**Adenosine deaminase 1 (add1) in Streptomyces coelicolor**

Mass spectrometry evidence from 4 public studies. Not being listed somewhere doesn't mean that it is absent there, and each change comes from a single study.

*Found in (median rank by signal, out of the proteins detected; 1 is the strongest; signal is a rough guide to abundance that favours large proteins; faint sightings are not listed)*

- cultured cells [no. 780 of 1800 (3 studies, 160 to 1100)]

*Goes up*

- Streptomyces coelicolor colonies grown on SFM agar | strain 2H1I vs wild type | 1.9x (n=3)
- Streptomyces coelicolor colonies grown on SFM agar | strain 9H1A vs wild type | 4.9x (n=3)
- Streptomyces coelicolor colonies grown on SFM agar | strain 9H1B vs wild type | 2.4x (n=3)